**I79_002615 Deoxynucleoside triphosphate triphosphohydrolase SAMHD1 in Cricetulus griseus**

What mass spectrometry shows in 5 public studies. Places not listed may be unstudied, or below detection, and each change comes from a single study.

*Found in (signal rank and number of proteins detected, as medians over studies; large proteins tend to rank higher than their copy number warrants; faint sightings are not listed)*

• CHO-K1 cells  rank 550 of 3700 (4 studies, 350 to 920)
• CHO cells  rank 560 of 1100 (1 study)
• CHO-K1GS cells  rank 1400 of 4700 (1 study)